# Danio rerio ckbb, creatine kinase [Q8AY63]

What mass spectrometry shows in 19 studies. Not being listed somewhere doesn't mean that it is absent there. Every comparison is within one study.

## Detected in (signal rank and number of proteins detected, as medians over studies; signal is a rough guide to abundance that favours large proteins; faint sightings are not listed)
medulla oblongata — no. 4 of 580 (1 study)
tectum and habenula — no. 5 of 720 (1 study)
telencephalon — no. 9 of 700 (1 study)
atrium — no. 35 of 5300 (1 study)
eye — no. 22 of 1700 (2 studies, 9 to 36)
ventricle — no. 61 of 5000 (1 study)
embryo — no. 70 of 1500 (3 studies, 16 to 98)
PAC2 cells — no. 170 of 6400 (1 study)
heart — no. 120 of 1200 (1 study)
larval trunk — no. 430 of 5700 (1 study)
heart atrium — no. 170 of 830 (1 study)
gut — no. 160 of 480 (1 study)
heart ventricle — no. 160 of 440 (1 study)
larva — no. 290 of 1300 (1 study)
sperm — no. 1100 of 4700 (1 study)
endothelial cells — no. 740 of 2000 (1 study)
testis — no. 550 of 1100 (1 study)
liver — no. 3500 of 5200 (1 study)

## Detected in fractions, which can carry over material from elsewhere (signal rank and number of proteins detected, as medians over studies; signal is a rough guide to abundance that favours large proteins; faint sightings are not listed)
retina photoreceptors, outer segments — no. 11 of 1000 (1 study)
brain, myelin — no. 27 of 480 (1 study)

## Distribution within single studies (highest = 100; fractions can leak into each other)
fractions of heart ventricle: whole 100